**SRP54, Signal recognition particle subunit SRP54 in Saccharomyces cerevisiae [P20424]**

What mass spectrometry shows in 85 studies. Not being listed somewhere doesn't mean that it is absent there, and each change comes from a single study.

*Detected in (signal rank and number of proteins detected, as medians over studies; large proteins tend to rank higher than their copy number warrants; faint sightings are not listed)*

• cultured cells; #850 of 3200 (77 studies, middle half 690 to 1100)
• meiotic cells; #1000 of 2600 (1 study)

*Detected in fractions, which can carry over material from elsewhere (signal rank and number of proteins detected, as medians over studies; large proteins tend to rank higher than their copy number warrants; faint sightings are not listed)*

• cultured cells, carbonate-washed membranes; #180 of 2900 (1 study)
• cultured cells, crude membranes; #280 of 3500 (1 study)
• cultured cells, ER membranes, Elo3 immunoisolation; #320 of 2100 (1 study)
• cultured cells, vacuoles; #420 of 2000 (1 study)
• cultured cells, chromatin; #620 of 4300 (2 studies, 570 to 680)
• cultured cells, ER membranes, Rtn1 immunoisolation; #420 of 1600 (1 study)
• cultured cells, mitochondria; #780 of 3500 (2 studies, 510 to 1000)
• cultured cells, insoluble fraction; #760 of 3000 (2 studies, 710 to 820)

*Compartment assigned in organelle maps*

• nucleus (UniProt gives cytoplasm and endoplasmic reticulum); yeast cells

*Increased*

• Saccharomyces cerevisiae chemostat cultures at dilution rate 0.2 per hour | nitrogen limitation (C/N 50) vs carbon limitation | 1.4-fold (n=2)

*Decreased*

• Saccharomyces cerevisiae cells | 42 °C for 60 min vs 25 °C, Hsf1-depleted Msn2/4-deleted cells | 1.6-fold (n=3)
• mitochondria isolated from Saccharomyces cerevisiae YPH499 cells | 37 °C vs 23 °C in wild type | 1.6-fold (n=4)

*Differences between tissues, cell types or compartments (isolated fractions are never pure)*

• high-speed sedimentation fractions of cross-linked lysate of Saccharomyces cerevisiae cells expressing Myc-tagged Tpk3 | pellet vs supernatant fraction, unstressed | 1.7-fold higher (n=3)
• Saccharomyces cerevisiae cells expressing Elo3 bait grown in SCD complete medium | Elo3-isolated ER membranes vs whole cell lysate | 1.8-fold higher (n=3)
• Saccharomyces cerevisiae cells expressing Rtn1 bait grown in SCD complete medium | Rtn1-isolated ER membranes vs whole cell lysate | 1.9-fold higher (n=3)